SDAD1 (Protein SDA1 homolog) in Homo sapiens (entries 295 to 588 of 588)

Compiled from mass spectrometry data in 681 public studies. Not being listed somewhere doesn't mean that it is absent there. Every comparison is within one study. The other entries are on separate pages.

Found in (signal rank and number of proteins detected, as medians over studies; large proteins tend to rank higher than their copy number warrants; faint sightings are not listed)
  Mast97 cells — #3700 of 8700 (1 study)
  HEL cells — #2900 of 5500 (1 study)
  KBM-7 cells — #3400 of 7500 (1 study)
  SaOS-2 cells — #3300 of 7000 (1 study)
  iPSC-derived cardioids — #2700 of 4600 (1 study)
  proximal tubular epithelial cells — #3200 of 6400 (1 study)
  RH36 cells — #2600 of 4300 (1 study)
  SK-N-BE(2) cells (Homo sapiens with Human alphaherpesvirus 3) — #3000 of 5600 (1 study)
  QH cells — #2400 of 3500 (1 study)
  cardiac endothelial cells — #3700 of 8400 (1 study)
  urothelial cells (Homo sapiens with BK polyomavirus) — #3500 of 7500 (1 study)
  NT2-D1 cells — #2800 of 4800 (1 study)
  iPSC-derived neuronal cells — #3500 of 7600 (1 study)
  peripheral blood leukemia cells — #3000 of 5700 (2 studies, 2900 to 3200)
  HEK293A cells — #2700 of 4400 (1 study)
  Ishikawa cells — #3300 of 6800 (1 study)
  OPM-2 cells — #3700 of 8100 (1 study)
  colon cancer cells — #3300 of 6100 (1 study)
  2-cell embryo — #3300 of 6100 (1 study)
  MNT-1 cells — #3200 of 5800 (2 studies, 2000 to 4400)
  Burkitt lymphoma tumor — #2900 of 4900 (1 study)
  urothelial cells — #3600 of 7500 (1 study)
  iPSC-derived midbrain progenitor cells — #3400 of 6700 (1 study)
  OE33 cells — #2900 of 4600 (2 studies, 2400 to 3400)
  cholangiocytes — #3700 of 7500 (1 study)
  articular chondrocytes — #3600 of 7200 (1 study)
  QBI-293 cells — #3500 of 7000 (1 study)
  mobilized peripheral blood CD34+ cells — #3900 of 8300 (1 study)
  SK-MEL-239 cells — #2900 of 4700 (1 study)
  BeWo b30 cells — #2700 of 4000 (1 study)
  breast tumor — #3200 of 5700 (2 studies, 2600 to 3900)
  coronary artery smooth muscle cells — #2700 of 4000 (1 study)
  AGS cells — #3100 of 5300 (3 studies, 3000 to 3300)
  HFF-1 cells (Homo sapiens with Human betaherpesvirus 5) — #3100 of 5100 (1 study)
  HFFF-TERT fibroblasts (Homo sapiens with human cytomegalovirus) — #3300 of 5800 (1 study)
  induced neurons — #3800 of 7600 (3 studies, 1400 to 3900)
  MKL-1 cells (Homo sapiens with Merkel cell polyomavirus) — #2700 of 3900 (1 study)
  22Rv1 cells — #3200 of 5600 (6 studies, 2100 to 3800)
  iPSC-derived retinal pigment epithelium — #3800 of 7600 (1 study)
  TT cells — #3900 of 8100 (1 study)
  Panc-1 cells — #3500 of 6600 (5 studies, 2100 to 4200)
  AsPC-1 cells — #3600 of 6700 (1 study)
  LP-1 cells — #3900 of 8100 (1 study)
  luminal progenitor cells — #3300 of 5800 (1 study)
  SiHa cells (Homo sapiens with Human papillomavirus type 16) — #2700 of 3900 (1 study)
  lung — #4100 of 8800 (3 studies, 2700 to 5200)
  keratinocytes — #3000 of 4600 (2 studies)
  A673 cells — #3400 of 5900 (2 studies, 3200 to 3600)
  A549-hACE2 cells (Homo sapiens with Severe acute respiratory syndrome coronavirus 2) — #3600 of 6700 (1 study)
  memory T cells — #3300 of 5500 (1 study)
  endothelial colony forming cells — #4000 of 8300 (1 study)
  THP-1 cells (Homo sapiens with Semliki Forest virus) — #3100 of 4900 (1 study)
  LPS141 cells — #3600 of 6600 (1 study)
  CD4+CCR6+ T cells — #3100 of 5000 (1 study)
  pancreatic neuroendocrine neoplasm — #3700 of 7000 (1 study)
  liver sinusoidal endothelial cells — #3700 of 6800 (1 study)
  testis — #3400 of 5700 (1 study)
  skin-derived mast cells — #2900 of 4100 (1 study)
  lung adenocarcinoma cells — #3800 of 7100 (2 studies, 1700 to 5900)
  organotypic epidermis — #3700 of 6700 (1 study)
  A549-hACE2 cells — #3700 of 6700 (1 study)
  soleus muscle — #3500 of 5800 (1 study)
  tonsil — #3200 of 5000 (1 study)
  LM3 cells — #3300 of 5300 (1 study)
  ES-2 cells — #3200 of 4800 (1 study)
  blastocyst — #3500 of 5800 (1 study)
  exocrine pancreas parenchyma — #3600 of 5900 (1 study)
  patient-derived tumoroids — #3800 of 6600 (1 study)
  leukemic stem/progenitor cells — #4200 of 7800 (1 study)
  NIH:OVCAR-3 cells — #3300 of 4900 (1 study)
  SW1463 cells — #4400 of 8600 (1 study)
  N/TERT keratinocytes — #3300 of 4700 (1 study)
  HPAF-II cells — #3400 of 4900 (1 study)
  colon organoids — #4200 of 7500 (1 study)
  CD4+ CAR-T cells — #3400 of 5100 (1 study)
  EGI-1 cells — #3700 of 5800 (1 study)
  AMO-1 cells — #3500 of 5300 (1 study)
  colorectal tumor — #4400 of 8000 (2 studies, 4000 to 4700)
  HFF-1 cells — #4100 of 7200 (2 studies, 3200 to 5100)
  cancer-associated fibroblasts — #4000 of 6700 (2 studies, 3100 to 4900)
  H4 cells — #3500 of 5100 (1 study)
  iPSC-derived microglia — #4000 of 6700 (2 studies, 3200 to 4800)
  exocrine pancreas — #4000 of 6700 (1 study)
  liver spheroids — #3800 of 5900 (1 study)
  low-grade serous ovarian carcinoma cell lines — #3700 of 5500 (1 study)
  skin tumor — #4000 of 6500 (1 study)
  renal proximal tubular epithelial cells — #4300 of 7500 (1 study)
  iPSC-derived astrocytes (Homo sapiens with JC polyomavirus) — #4400 of 7600 (1 study)
  dermal fibroblasts — #4000 of 6400 (3 studies, 3700 to 4600)
  iPSC-derived myoblasts — #3800 of 5700 (1 study)
  germinal vesicle oocytes — #3900 of 6000 (1 study)
  pelvis bone marrow — #3800 of 5500 (1 study)
  renal proximal tubular epithelial cells (Homo sapiens with BK polyomavirus) — #4400 of 7500 (1 study)
  synovial membrane — #4200 of 7000 (1 study)
  BJ-5ta cells — #4100 of 6400 (1 study)
  hepatic stellate cells — #4100 of 6400 (1 study)
  bronchial epithelial cells — #3800 of 5500 (1 study)
  skin fibroblasts — #3900 of 5700 (3 studies, 2700 to 6100)
  bone marrow mesenchymal stromal cells — #4000 of 5800 (1 study)
  iPSC-derived dopaminergic neurons — #5000 of 8800 (1 study)
  NCI-H2030 cells — #4200 of 6200 (1 study)
  medulloblastoma — #4900 of 8200 (1 study)
  pancreatic islets — #4600 of 6900 (1 study)
  medulloblastoma tumor — #5000 of 8300 (1 study)
  head and neck squamous cell carcinoma tumor — #5300 of 9200 (1 study)
  ovarian tumor — #5000 of 8100 (2 studies, 4400 to 5700)
  iPSC-derived macrophages — #5700 of 9100 (1 study)
  COR-L24 cells — #5700 of 8500 (1 study)

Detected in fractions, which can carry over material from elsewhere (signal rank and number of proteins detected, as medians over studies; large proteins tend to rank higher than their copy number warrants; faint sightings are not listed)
  Huh7 cells, nucleus — #260 of 4200 (1 study)
  RPE1 cells, chromatin — #470 of 4600 (1 study)
  HEK293 cells, polysome fractions 11-20 — #330 of 2300 (1 study)
  HCT116 cells, nucleoli — #240 of 970 (1 study)
  HEK293 cells, polysome fractions 9-10 — #460 of 2900 (1 study)
  HEK293T cells, microsomes — #890 of 6400 (1 study)
  foreskin fibroblasts, nucleus — #760 of 4500 (1 study)
  BV-173 cells, cell surface — #580 of 2500 (1 study)
  glioblastoma cells, mitochondria-associated membranes — #1200 of 7500 (1 study)
  BEAS-2B cells, nucleus — #890 of 3600 (1 study)
  HEK293 cells, Sarkosyl-soluble fraction — #860 of 3300 (1 study)
  fibroblasts, nucleus (Homo sapiens with Murine respirovirus) — #1200 of 6600 (1 study)
  fibroblasts, nucleus — #1300 of 6600 (1 study)
  HEK293 cells, chromatin — #1100 of 4500 (1 study)
  AMO-1 cells, cell surface — #970 of 3300 (1 study)
  IMR-90 cells, insoluble fraction — #1500 of 7300 (1 study)
  Huh7 cells, cytoplasm — #1500 of 5700 (1 study)
  naive pluripotent stem cells, chromatin — #1500 of 5600 (1 study)
  NGP cells, plasma membrane — #1500 of 5500 (1 study)
  K562 cells, NP-40-soluble fraction — #1500 of 5400 (1 study)

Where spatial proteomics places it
  nucleus — NCI-H1975 cells, NCI-H2009 cells, NCI-H727 cells, Flp-In 293 cells, U2OS cells, SGBS preadipocytes, iNeurons, CFBE41o- cells

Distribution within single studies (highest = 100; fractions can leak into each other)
  HCC1954 cells 100, SK-BR-3 cells 84, LCC2 cells 81, BT-549 cells 78, down to HCC70 cells 50
  SUM149PT cells 100, CAL-51 cells 89, HCC38 cells 76, T47D cells 74, down to HCC1419 cells 50
  MDA-MB-231 cells 100, HCC1599 cells 85, SUM185PE cells 71, MDA-MB-453 cells 67, down to HCC2157 cells 54
  induced pluripotent stem cells 100, embryoid bodies 83, foreskin fibroblasts 52
  BV-173 cells cell surface 100, EBV B lymphoblastoid cells cell surface 85, SEM cells cell surface 79, KOPN-8 cells cell surface 76, down to BEL-1 cells cell surface 47
  HL-60 cells 100, Kasumi-1 cells 95, PLB-985 cells 94, SKM-1 cells 89, down to NB4 cells 41
  SU.86.86 cells 100, KYSE-270 cells 68, TT cells 33, COR-L24 cells 14
  induced pluripotent stem cells 100, iPSC-derived endothelial cells 26, HUVEC 19
  HepG2 cells 100, HuH-1 cells 77, SNU-182 cells 74, PLC/PRF/5 cells 73, down to SNU-387 cells 25
  BLM cells 100, SK-MEL-147 cells 84, SK-MEL-2 cells 80, LPS141 cells 75, down to NCI-H1975 cells 42
  MIA PaCa-2 cells 100, SW1990 cells 90, HPAC cells 75, PANC-1 cells 65, down to AsPC-1 cells 27
  HepG2 cells 100, PH5CH-LTm cells 95, PH5CM-LTb1 cells 89, HuH-1 cells 77, down to SNU-387 cells 24
  fractions of HEK293T cells: microsomes 100, whole 65, REEP5-positive ER membrane vesicles 35

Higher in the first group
  ITM2B knockdown vs control [migrasomes purified from human 786-O renal carcinoma cells]: 1.8-fold (n=3)
  CR-1-31-B (10 nM, 36 h) vs DMSO [human A375 melanoma cells]: 1.7-fold (n=4)
  CR-1-31-B (10 nM, 36 h) vs DMSO [BRAF-inhibitor-resistant human A375R melanoma cells selected with PLX4032]: 1.6-fold (n=4)
  PR8 wild-type influenza A virus infection vs mock [human A549 cells]: 1.7-fold (n=6)
  EBV infection (2 days) vs uninfected [primary B cells isolated from human peripheral blood and cultured]: 1.7-fold (n=3)
  EBV infection (4 days) vs uninfected [primary B cells isolated from human peripheral blood and cultured]: 1.5-fold (n=3)
  EBV infection (7 days) vs uninfected [primary B cells isolated from human peripheral blood and cultured]: 1.3-fold (n=3)
  colorectal cancer tumor vs adjacent normal tissue [colon tissue from colorectal cancer patients]: 2.1-fold (n=45)
  heat shock vs control [crude chromatin fraction of human HEK293 cells]: 2.6-fold (n=3)
  heat shock followed by recovery vs control [crude chromatin fraction of human HEK293 cells]: 2.3-fold (n=3)
  AAV5 triple transfection (72 h) vs mock transfection [human FreeStyle 293-F (HEK293) suspension cells]: 2.5-fold (n=3)
  HCMV infection (48 h) vs mock, in ZAP knockout cells [human HFF-1 foreskin fibroblasts]: 1.7-fold (n=4)
  iPSC 201B7 vs parental dermal fibroblasts [human induced pluripotent stem cells 201B7 vs human dermal fibroblasts HDF1388 in culture]: 3.2-fold (n=3)
  day 7 of differentiation vs day 0 iPSCs [human Ff-I01 iPSCs differentiated into hepatocyte-like cells in 2D culture]: 1.6-fold (n=3)
  day 9 of differentiation vs day 0 iPSCs [human Ff-I01 iPSCs differentiated into hepatocyte-like cells in 2D culture]: 1.4-fold (n=3)
  day 11 of differentiation vs day 0 iPSCs [human Ff-I01 iPSCs differentiated into hepatocyte-like cells in 2D culture]: 1.3-fold (n=3)
  CPYPP (10 µM, 24 h) vs untreated [human MDA-MB-435 cells]: 2-fold (n=2)
  PRLX-93936 (500 nM, 10 h) vs DMSO [human PANC-1 pancreatic cancer cells]: 1.6-fold (n=3)
  12 h after enzymatic dissociation vs undissociated monolayer [human induced pluripotent stem cell-derived retinal pigment epithelium monolayers]: 1.4-fold (n=3)
  48 h after enzymatic dissociation vs undissociated monolayer [human induced pluripotent stem cell-derived retinal pigment epithelium monolayers]: 1.3-fold (n=3)
  10 µM TBBPA vs DMSO (8 days) [in vitro differentiated human SGBS adipocytes]: 1.8-fold (n=4)
  TBXT-inhibiting DARPin D4 vs control DARPin E3_5, both with non-targeting sgRNA [human UM-Chor1 chordoma cells expressing Cas9]: 1.6-fold (n=3)
  reconditioning with whole blood vs decellularized [tissue-engineered human veins]: 1.3-fold (n=15)

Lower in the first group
  PeS-9 (4 µM, 4 h) vs DMSO vehicle [human 22Rv1 prostate cancer cells]: 1.5-fold (n=3)
  PeS-9 (4 µM, 48 h) vs DMSO vehicle [human 22Rv1 prostate cancer cells]: 1.6-fold (n=3)
  22Rv1 prostate cancer cells vs benign RWPE-1 cells, both in MEM [human 22Rv1 prostate cancer cells vs human RWPE-1 benign prostate epithelial cells]: 1.7-fold (n=3)
  24 h after induction vs uninduced, both DMSO vehicle [chromatin fraction of human BLaER1 cells]: 1.6-fold (n=3)
  differentiated cells vs stem cells [differentiated epithelial cells of human colon organoids grown in vitro vs stem cells of human colon organoids grown in vitro]: 1.8-fold (n=3)
  cortical organoids (IDMA medium) vs undifferentiated iPSCs [10-week cortical organoids differentiated from human induced pluripotent stem cells vs human induced pluripotent stem cells (UCLiOO017-A-1 line)]: 41-fold (n=3)
  14 days of differentiation (PBS) vs undifferentiated [human neural stem cells differentiated in culture for 14 days vs human neural stem cells in culture]: 2-fold (n=3)
  embryoid body differentiation vs undifferentiated stem cells [embryoid bodies differentiated from human H9 embryonic stem cells vs human H9 embryonic stem cells]: 1.3-fold (n=3)
  embryoid body differentiation vs undifferentiated stem cells [embryoid bodies differentiated from human HS980 embryonic stem cells vs human HS980 embryonic stem cells]: 1.5-fold (n=3)
  HSV-1 infection 36 h vs 0 h [human gingival fibroblasts cultured in vitro]: 1.8-fold (n=3)
  HSV-1 infection 72 h vs 0 h [human gingival fibroblasts cultured in vitro]: 1.8-fold (n=3)
  gefitinib-resistant HCC827/GR vs parental HCC827 [human HCC827 lung adenocarcinoma cells]: 2-fold (n=3)
  CB039 (24 h) vs DMSO [human HCT-116 colon cancer cells]: 1.5-fold (n=4)
  MRPS27 knockout vs wild type [human HEK293 cells]: 1.8-fold (n=4)
  MRPS31 knockout vs wild type [human HEK293 cells]: 1.9-fold (n=4)
  chronic heat stress 39 °C for 4 days vs 37 °C, wild type [human HEK293T cells]: 1.9-fold (n=3)
  chronic heat stress 39 °C for 4 days vs 37 °C, Hsp90α knockout [human HEK293T cells]: 1.7-fold (n=3)
  chronic heat stress 39 °C for 4 days vs 37 °C, Hsp90β knockout [human HEK293T cells]: 1.7-fold (n=3)
  14 days on 2D polystyrene vs day 0 [CD34-positive hematopoietic stem cells from mobilized peripheral blood of healthy donors, expanded in vitro]: 2-fold (n=4)
  14 days on 3D PDMS scaffolds vs day 0 [CD34-positive hematopoietic stem cells from mobilized peripheral blood of healthy donors, expanded in vitro]: 2.6-fold (n=4)
  MVA infection (18 h) vs mock-infected [human HFFF-TERT telomerase-immortalised foreskin fibroblasts]: 1.5-fold (n=2)
  venetoclax-azacitidine resistant subline vs parental [human HL-60 acute myeloid leukemia cells]: 1.6-fold (n=4)
  miR-940 overexpression vs control pre-miR transfection [human HT-1080 fibrosarcoma cells]: 3.5-fold (n=4)
  PSTK knockout vs wild type, both treated with BSO [human HT-1080 cells]: 1.5-fold (n=5)
  Inflachromene (5 days) vs untreated [proliferative early-passage human IMR90 lung fibroblasts]: 1.7-fold (n=3)
  induced hepatocytes vs iPSCs, both control [induced hepatocytes differentiated from human iPSCs in culture vs human induced pluripotent stem cells]: 3.4-fold (n=5)
  differentiation time point 10 vs time point 1 [human iPSC-derived NGN2-induced glutamatergic neurons]: 2.6-fold (n=2)
  day 1 vs day 0 of neuronal differentiation [H9 human embryonic stem cells differentiating into induced neurons by NGN2 induction]: 1.7-fold (n=2)
  day 2 vs day 0 of neuronal differentiation [H9 human embryonic stem cells differentiating into induced neurons by NGN2 induction]: 2.3-fold (n=2)
  day 4 vs day 0 of neuronal differentiation [H9 human embryonic stem cells differentiating into induced neurons by NGN2 induction]: 2.3-fold (n=2)
  day 6 vs day 0 of neuronal differentiation [H9 human embryonic stem cells differentiating into induced neurons by NGN2 induction]: 2.6-fold (n=2); this study has 3 more such comparisons
  9 days of differentiation vs undifferentiated iPSCs [human iPSC-derived NGN2-induced glial-free excitatory neurons (igNeurons) differentiated from iPSCs]: 7.8-fold (n=3)
  day 7 of neuronal induction vs undifferentiated iPSCs [human iPSC-derived cells carrying doxycycline-inducible NGN2, cultured feeder-free]: 2.3-fold (n=3)
  day 14 of neuronal induction vs undifferentiated iPSCs [human iPSC-derived cells carrying doxycycline-inducible NGN2, cultured feeder-free]: 2.2-fold (n=3)
  iPSC-derived endothelial cells (day 21) vs undifferentiated iPSCs [human iPSC-derived endothelial cells vs human induced pluripotent stem cells]: 3.4-fold (n=3)
  day 17 of differentiation vs day 0 [human induced pluripotent stem cells differentiated into keratinocytes in culture]: 2.8-fold (n=5)
  day 10 of neuronal differentiation vs undifferentiated iPSCs [human KOLF2.1J iPSCs differentiated into neurons in culture]: 1.9-fold (n=5)
  day 14 of neuronal differentiation vs undifferentiated iPSCs [human KOLF2.1J iPSCs differentiated into neurons in culture]: 2.1-fold (n=5)
  day 21 of neuronal differentiation vs undifferentiated iPSCs [human KOLF2.1J iPSCs differentiated into neurons in culture]: 2.6-fold (n=5)
  day 28 of neuronal differentiation vs undifferentiated iPSCs [human KOLF2.1J iPSCs differentiated into neurons in culture]: 2.4-fold (n=5)
  day 3 vs day 0 of doxycycline-induced NGN3 differentiation [human NGN3-inducible iPSC-derived neurons (NGN3m line) differentiated in culture]: 1.6-fold (n=3)
  day 5 vs day 0 of doxycycline-induced NGN3 differentiation [human NGN3-inducible iPSC-derived neurons (NGN3m line) differentiated in culture]: 2.1-fold (n=3)
  PMA vs untreated, in SNORD127-inactivated cells [human K562 cells with SNORD127 gene inactivated]: 1.7-fold (n=3)
  PMA vs untreated, in SNORD91A-inactivated cells [human K562 cells with SNORD91A gene inactivated]: 1.7-fold (n=4)
  heat shock (0 h recovery) vs mock shock [NP-40-soluble proteins of human K562 cells]: 1.4-fold (n=3)
  heat shock (1 h recovery) vs mock shock [NP-40-soluble proteins of human K562 cells]: 1.4-fold (n=3)
  heat shock (2 h recovery) vs mock shock [NP-40-soluble proteins of human K562 cells]: 1.5-fold (n=3)
  heat shock (3 h recovery) vs mock shock [NP-40-soluble proteins of human K562 cells]: 1.4-fold (n=3)
  day 15 of differentiation vs day 0, wild type [human LUHMES cells differentiated towards neurons in culture]: 3.6-fold (n=3)
  TGF-β1 (10 days) vs untreated [human MCF10A cells]: 1.4-fold (n=2)
  long-term estrogen-deprived (LTED) vs parental, both serum-starved and unstimulated [human MCF7 breast cancer cells]: 1.5-fold (n=3)
  long-term estrogen-deprived (LTED) cells in their own estrogen-free medium vs parental cells in normal medium [human MCF7 breast cancer cells]: 1.8-fold (n=3)
  long-term estrogen deprivation vs parental regular medium [human MCF7 breast cancer cells]: 1.7-fold (n=3)
  CD44 siRNA knockdown vs control [human MDA-MB-231 breast cancer cells]: 1.3-fold (n=3)
  palbociclib (7 days) vs DMSO, in serum-containing medium [human MDA-MB-231 breast cancer cells]: 2.3-fold (n=2)
  palbociclib (7 days) vs DMSO, serum-free medium for the last 24 h [human MDA-MB-231 breast cancer cells]: 1.9-fold (n=3)
  Melbourne Medium vs conventional DMEM, both in 2D culture [human MDA-MB-231 breast cancer cells]: 1.5-fold (n=4)
  actinomycin D (18 h) vs untreated [human MDA-MB-231 breast cancer cells]: 1.6-fold (n=5)
  radioresistant vs parental (radiosensitive) [human MDA-MB-231 triple-negative breast cancer cells]: 1.9-fold (n=3)
  100 nM crenolanib vs DMSO control [human MOLM-14 acute myeloid leukemia cells]: 1.9-fold (n=3)
  5 uM brequinar (24 h) vs DMSO [human PaTu-8902 pancreatic cancer cells]: 1.3-fold (n=3)
  500 nM brequinar (7 days) vs DMSO [human PaTu-8902 pancreatic cancer cells]: 1.4-fold (n=3)
  5 uM brequinar (7 days) vs DMSO [human PaTu-8902 pancreatic cancer cells]: 1.9-fold (n=3)
  5 uM brequinar (24 h) vs DMSO [human PaTu-8988T pancreatic cancer cells]: 1.4-fold (n=3)
  PC3 prostate cancer cells vs benign RWPE-1 cells, both in MEM [human PC3 prostate cancer cells vs human RWPE-1 benign prostate epithelial cells]: 2.1-fold (n=3)
  day 3 vs day 0 of neuronal induction, 2D culture [human ReNcell neural stem cells differentiated into neurons]: 2.1-fold (n=2)
  day 8 vs day 0 of neuronal induction, 2D culture [human ReNcell neural stem cells differentiated into neurons]: 2.9-fold (n=2)
  day 18 vs day 0 of neuronal induction, 2D culture [human ReNcell neural stem cells differentiated into neurons]: 2.3-fold (n=2)
  day 3 vs day 0 of neuronal induction, 3D culture [human ReNcell neural stem cells differentiated into neurons]: 1.9-fold (n=2); this study has 2 more such comparisons
  palbociclib 6 days vs 2 days [human RPE1 cells arrested in G1 with palbociclib]: 1.3-fold (n=3)
  6 h recovery vs no recovery after 1.75 mM formaldehyde, wild type [DNA-cross-linked proteins purified (PxP) from human RPE1 cells]: 3-fold (n=3)
  FT671 vs DMSO, undifferentiated [human SH-SY5Y neuroblastoma cells]: 2.2-fold (n=3)
  8 days vs 0 min of differentiation [human pluripotent stem cells differentiating into cerebral organoids]: 1.3-fold (n=4)
  40 nM bis-HTE-dd-cGAMP for 18 h vs untreated [human THP-1 monocytic cells]: 1.7-fold (n=4)
  MVA infection with cytosine arabinoside (12 h) vs mock-infected (12 h) [PMA-differentiated human THP-1 macrophages]: 1.3-fold (n=2)
  DON vs untreated [human U1 promonocytic cells latently infected with HIV-1]: 1.5-fold (n=3)
  DON plus prostratin vs untreated [human U1 promonocytic cells latently infected with HIV-1]: 1.5-fold (n=3)
  10 µM L41 (72 h) vs untreated [human U251 glioblastoma cells]: 1.5-fold (n=3)
  DON vs untreated [human U937 promonocytic cells]: 1.3-fold (n=3)
  DON plus prostratin vs untreated [human U937 promonocytic cells]: 1.4-fold (n=3)

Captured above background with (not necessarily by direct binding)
  TCL1A antibody pull-down vs IgG isotype control [immunoprecipitates from human chronic lymphocytic leukemia cells vs immunoprecipitates from human B-cell lysates]: quantified only in CLL TCL1A IP (n=3)
  LNA phosphorothioate SSO pull-down vs beads alone [streptavidin bead pull-downs from lysates of differentiated human KM571 muscle cells]: quantified only in LNA SSO (n=3)
  2'MOE phosphorothioate SSO pull-down vs beads alone [streptavidin bead pull-downs from lysates of differentiated human KM571 muscle cells]: quantified only in 2'MOE SSO (n=3)
  BirA*-ARGLU1 pull-down vs BirA* alone, both vehicle-treated [BioID streptavidin pull-downs of BirA*-ARGLU1 from human Flp-In T-REx 293 cells vs streptavidin pull-downs of BirA* control from human Flp-In T-REx 293 cells]: 29-fold (n=2)
  BirA-ADAR1 p110 vs BirA-GFP, untreated [BioID proximity-labeling pull-downs from human Flp-In T-REx 293 cells]: quantified only in p110 untreated (n=3)
  BirA-ADAR1 p110 vs BirA-GFP, both interferon alpha 2a treated [BioID proximity-labeling pull-downs from human Flp-In T-REx 293 cells]: quantified only in p110 IFN (n=3)
  BirA-ADAR1 p110 vs BirA-GFP, both poly(I:C) treated [BioID proximity-labeling pull-downs from human Flp-In T-REx 293 cells]: quantified only in p110 poly(I:C) (n=3)
  anti-FLAG (FLAG-TCF7L1) pull-down vs IgG control [chromatin immunoprecipitates from doxycycline-induced human H9-TCF7L1 embryonic stem cells]: quantified only in FLAG-TCF7L1 (n=3)
  DDX5 IP vs IgG IP, mock-infected [anti-DDX5 immunoprecipitates from human HCT116 cells]: quantified only in Mock DDX5 (n=2)
  DDX5 IP vs IgG IP, SINV-infected [anti-DDX5 immunoprecipitates from human HCT116 cells]: quantified only in SINV DDX5 (n=3)
  G73,74A FUBI-eS30-StHA pull-down vs HASt-GFP pull-down [StrepTactin pull-downs from human HEK293 Flp-In T-REx cells]: quantified only in G73,74A mutant (n=3)
  full-length RNPS1-UltraID vs NLS-UltraID control [streptavidin pull-downs of biotinylated proteins from human HEK293 Flp-In T-REx cells expressing Myc-UltraID constructs]: quantified only in RNPS1 full-length (n=4)
  organic solvent extraction followed by Ti4+-IMAC capture vs total cell lysate [human 293T cells]: 14-fold (n=3)
  CEP70 CC1-2 fragment pull-down vs RAF1 control pull-down [anti-FLAG pull-downs from human HEK293T cells transfected with N-terminal Strep-Flag-tagged constructs]: quantified only in CEP70 CC1-2 (n=6)
  RPL28-9xFLAG pull-down vs parental HEK293T pull-down [anti-FLAG pull-downs from human HEK293T cells]: quantified only in RPL28 bait (n=4)
  MXP probe pull-down vs DMSO beads [pull-downs from lysates of BRCA1-corrected human UWB1.289 ovarian cancer cells]: quantified only in Corrected MXP (n=2)
  MXP probe pull-down vs negative-control probe MXP-NC [pull-downs from lysates of BRCA1-corrected human UWB1.289 ovarian cancer cells]: quantified only in Corrected MXP (n=2)

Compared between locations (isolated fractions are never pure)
  nucleus vs cytosol, resting cells [Homo sapiens CD4+ T cells]: 1.9-fold higher (n=3)
  nucleus vs cytoplasm in mock-infected cells [Homo sapiens cultured cells]: 48-fold higher (n=4)
  embryonic stem cells vs foreskin fibroblasts [Homo sapiens]: quantified only in hESCs (n=3)
  FOXJ1-positive vs FOXJ1-negative epithelium [laser-microdissected epithelial cells from human fallopian tube lesions and high-grade serous carcinoma]: 1.6-fold lower (n=25)
  fibroblasts vs iPSCs [Homo sapiens]: 1.9-fold lower (n=3)
  foreskin fibroblasts vs H9 embryonic stem cells [Homo sapiens]: 1.5-fold lower (n=3)
  foreskin fibroblasts vs HS980 embryonic stem cells [Homo sapiens]: 1.4-fold lower (n=3)
  nuclear vs cytoplasmic fraction, mock-infected [Homo sapiens foreskin fibroblasts]: 9.8-fold higher (n=3)
  nuclear fraction vs cytoplasmic fraction [Homo sapiens HEK293F cells]: 6.4-fold higher (n=4)
  microsomes vs cell lysate [human HEK293T cells expressing cleavable epitope-tagged SEC61b]: 1.8-fold higher (n=3)
  HepG2 cells vs PH5CH hepatocytes [Homo sapiens]: 1.6-fold higher (n=3)
  HT-29 cells vs iPSCs [Homo sapiens]: 1.4-fold lower (n=3)
  HUVECs vs iPSCs [Homo sapiens]: 4.6-fold lower (n=3)
  RS4;11 B-ALL cells vs EBV B lymphoblastoid cells [Homo sapiens cell surface]: quantified only in EBV B cells (n=3)

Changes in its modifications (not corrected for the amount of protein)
  K131 acetylation (Q9NVU7): HDAC3 knockout with catalytically inactive HDAC3 vs wild type [human HAP1 cells]: 2-fold higher (n=3)
  K151 acetylation (Q9NVU7): HDAC3 knockout with catalytically inactive HDAC3 vs wild type [human HAP1 cells]: 1.6-fold higher (n=3)
  K254 acetylation (Q9NVU7): HDAC3 knockout with catalytically inactive HDAC3 vs wild type [human HAP1 cells]: 1.3-fold higher (n=3)
  K302 acetylation (Q9NVU7): HDAC3 knockout with catalytically inactive HDAC3 vs wild type [human HAP1 cells]: 1.7-fold higher (n=3)
  K579 acetylation (Q9NVU7): HDAC3 knockout with catalytically inactive HDAC3 vs wild type [human HAP1 cells]: 1.4-fold higher (n=3)
  S232 and/or S234 and/or S236 phosphorylation (Q9NVU7): vvDD-IL2 vaccinia virus infection vs mock [human PANC-1 pancreatic carcinoma cells]: 1.6-fold lower (n=4)
  S459 phosphorylation (Q9NVU7): MRTX1257 (24 h) vs DMSO [human MIA PaCa-2 pancreatic cancer cells]: 3-fold higher (n=4)
  S459 phosphorylation (Q9NVU7): 1 day vs 0 min of differentiation [human pluripotent stem cells differentiating into cerebral organoids]: 1.5-fold lower (n=4)
  S459 phosphorylation (Q9NVU7): 4 days vs 0 min of differentiation [human pluripotent stem cells differentiating into cerebral organoids]: 1.3-fold lower (n=4)
  S459 phosphorylation (Q9NVU7): 8 days vs 0 min of differentiation [human pluripotent stem cells differentiating into cerebral organoids]: 1.9-fold lower (n=4)
  S585 phosphorylation (Q9NVU7): 10% serum (10 min) vs untreated [human cardiac myocytes (HCM) in culture]: 9.5-fold lower (n=4)
  S585 phosphorylation (Q9NVU7): lapatinib (24 h) vs DMSO [human OE19 oesophageal adenocarcinoma cells]: 1.8-fold higher (n=3)
  S585 phosphorylation (Q9NVU7): cisplatin for 24 h vs untreated, V5 control cells [human OVCAR5 ovarian cancer cells]: 2.4-fold lower (n=4)
  S585 phosphorylation (Q9NVU7): cisplatin for 24 h vs untreated, V5-CT45 cells [human OVCAR5 ovarian cancer cells]: 2.6-fold lower (n=4)
  S585 phosphorylation (Q9NVU7): okadaic acid vs untreated [human retinal pigment epithelial cells]: 1.3-fold lower (n=3)
  S585 phosphorylation (Q9NVU7): 8 days vs 0 min of differentiation [human pluripotent stem cells differentiating into cerebral organoids]: 1.4-fold lower (n=4)
  S585 phosphorylation (Q9NVU7): LB-100 (4 µM, 12 h) vs untreated [human SW-480 colorectal adenocarcinoma cells]: 1.8-fold lower (n=4)
  S585 phosphorylation (Q9NVU7): MRTX1257 (72 h) vs DMSO [human SW837 colorectal cancer cells]: 1.7-fold lower (n=4)